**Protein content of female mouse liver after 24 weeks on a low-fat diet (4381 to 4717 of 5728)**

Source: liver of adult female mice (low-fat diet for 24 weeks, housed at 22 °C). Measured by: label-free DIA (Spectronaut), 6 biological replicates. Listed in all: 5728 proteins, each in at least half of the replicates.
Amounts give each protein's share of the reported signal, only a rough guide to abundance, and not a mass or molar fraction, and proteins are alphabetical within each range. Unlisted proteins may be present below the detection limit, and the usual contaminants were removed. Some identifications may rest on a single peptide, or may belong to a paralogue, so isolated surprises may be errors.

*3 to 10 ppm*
Aak1
Abcg8
Ablim3
Acmsd
Add3
Adgrl2
Adprs
Aebp1
Akt1
Alg11
Als2
Amy1
Amy2a5
Anapc7
Angel2
Ankmy2
Ankrd28
Ano6
Arfgap3
Arhgap5
Arid1a
Arl2
Armc8
Ascc2
Ascc3
Atg12
Atg16l1
Atp2b4
Atp6v1h
Atpaf2
Bacc1
Basp1
Bcam
Bcap29
Bcat2
Bckdk
Bltp3b
Bnip3l
C2
Camk1
Carm1
Casp1
Casp9
Cbx5
Cd2bp2
Cd34
Cdc42ep1
Cdh1
Cdkn1b
Cdkn2aip
Cggbp1
Chd1
Chid1
Chm
Chuk
Ckap4
Clasp2
Clip2
Cln5
Cln8
Clp1
Cnpy4
Coch
Cog7
Col6a5
Commd1
Cox17
Csnk1g3
Ctcf
Ctr9
Cwf19l1
Dab2
Dars2
Dctn4
Dctn6
Dda1
Dffa
Dhrs13
Diaph2
Dipk2a
Dis3
Dnajb2
Dnajc1
Dnajc5
Dnajc9
Dnase2
Dnmt1
Dock4
Dock5
Dohh
Dolpp1
Dop1b
Dtnbp1
Dusp28
Dym
Ears2
Ebna1bp2
Efnb1
Elmo3
Eloa
Eogt
Epb41l5
Errfi1
Evi5
Exosc1
Exosc3
Exosc4
F7
Fbxl8
Fbxo38
Fbxo7
Fcsk
Fdft1
Foxred1
Frg1
Galc
Galns
Gatad2b
Gid8
Gmds
Gnaq
Gnl3
Gnpda2
Golga3
Golga7
Golt1a
Gorasp1
Gpc6
Gpr180
Gprc5c
Gripap1
Grwd1
Gtf2b
Gvin1
H3c1
Hars2
Hdac1
Hip1r
Hspa14
Htt
Igf2bp2
Iglc2
Ikbkg
Ilkap
Ints3
Ints7
Isyna1
Itga3
Itga8
Itga9
Itgal
Itgav
Itpr3
Itprid2
Jund
Khdrbs3
Klc1
Kpna4
Krr1
Kti12
Lama5
Lcp2
Lemd2
Limd1
Lman2l
Lsg1
Lztfl1
Manba
Marchf6
Masp1
Masp2
Mcmbp
Metap1d
Mettl9
Mid1ip1
Mlx
Mme
Mms19
Mrpl35
Mrpl48
Mrpl55
Msr1
Mtfr1
Mtr
Naa30
Naalad2
Ndc1
Ndrg1
Ndufaf5
Necap2
Nectin1
Nek9
Niban2
Nisch
Nol9
Nr2f2
Nr3c1
Nubp1
Nudt6
Nufip2
Nup214
Nvl
Ogt
P4ha1
Pak1ip1
Pald1
Pals1
Paox
Parn
Pds5b
Pfkp
Pgam5
Pglyrp2
Pgm2l1
Phax
Pid1
Pih1d1
Pik3c2a
Pik3c3
Pkn2
Pla2g15
Plekhf1
Plekho2
Ppfibp1
Ppme1
Ppp1r11
Ppp4r3a
Prkci
Prkd3
Prox1
Ptpn12
Ptpra
Pum1
Pwp1
Pxdc1
Pxk
Rab24
Rab3gap2
Rabep2
Rabgap1
Rbm26
Rbm27
Rdh13
Rgl3
Ric8a
Rin3
Rint1
Riox2
Rmc1
Rnf121
Rnf214
Rps6kb2
Rragc
Rrs1
S100a8
S1pr1
Sart1
Sdhaf2
Selenbp2
Septin5
Septin6
Serinc1
Sh3pxd2a
Shoc2
Sidt2
Sik3
Sirt4
Skap2
Slc22a5
Slc25a24
Slc25a44
Slc35f6
Slc7a6os
Slco2a1
Slk
Smarca4
Smndc1
Smpd2
Snx7
St3gal5
Stambp
Stard4
Stard7
Stk11
Sumf1
Sympk
Szrd1
Tasor2
Tbce
Tbck
Tdrd3
Thoc1
Thumpd3
Tmem176a
Tmem263
Tnpo2
Top3b
Tor1aip1
Tor1b
Tor2a
Tp53bp1
Tprg1l
Trappc11
Trip12
Trmt1l
Trmt6
Ttc39b
Ubac2
Ube2j1
Ube2j2
Ube2o
Ubxn7
Uevld
Usp16
Usp19
Usp47
Usp8
Vps16
Vps26c
Vps39
Wars2
Wbp11
Wdfy3
Wdr33
Wipf1
Xrcc1
Zbtb20
Zc3h14
Zc3h4
Zfp36l1
Zfyve19
Zhx2
Zhx3
Znf622
Znfx1
Zpr1
Zw10